**Macaca mulatta ENSA Alpha-endosulfine [A0A1D5QWW1]**

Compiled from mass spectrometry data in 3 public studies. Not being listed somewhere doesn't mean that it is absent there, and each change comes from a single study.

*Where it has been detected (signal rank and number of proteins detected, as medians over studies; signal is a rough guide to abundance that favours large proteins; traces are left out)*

frontal pole [#520 of 6000 (1 study)]
superior temporal gyrus [#530 of 6000 (1 study)]
supramarginal gyrus [#780 of 6200 (1 study)]
hippocampus [#920 of 5800 (1 study)]
thyroid gland [#860 of 5000 (1 study)]
hypothalamus [#980 of 6100 (1 study)]
stomach [#1000 of 6600 (1 study)]
uterus [#910 of 4800 (1 study)]
ovary [#1100 of 4400 (1 study)]
aortic arch [#1200 of 4800 (1 study)]
fallopian tube [#1400 of 6400 (1 study)]
femoral artery [#1100 of 3500 (1 study)]
thymus [#1500 of 6800 (1 study)]
heart [#1100 of 3300 (1 study)]
skin of back [#1400 of 5300 (1 study)]
facial skin [#1100 of 3400 (1 study)]
lung [#1600 of 6200 (1 study)]
duodenum [#1600 of 5900 (1 study)]
carotid artery [#1500 of 4500 (1 study)]
adrenal gland [#1900 of 7100 (1 study)]
entorhinal cortex [#820 of 1300 (1 study)]
femoral vein [#1400 of 3300 (1 study)]
skeletal muscle [#1100 of 2000 (1 study)]
pituitary gland [#2200 of 7200 (1 study)]
ileocecum [#1900 of 5300 (1 study)]
cecum [#2200 of 6500 (1 study)]
kidney [#2100 of 5900 (1 study)]
spleen [#2200 of 6400 (1 study)]
liver [#2000 of 4900 (1 study)]
pancreas [#2200 of 5300 (1 study)]

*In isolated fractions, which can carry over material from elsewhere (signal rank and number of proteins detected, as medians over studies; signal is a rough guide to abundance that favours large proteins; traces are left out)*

prefrontal cortex, heat-stable fraction [#75 of 1200 (1 study)]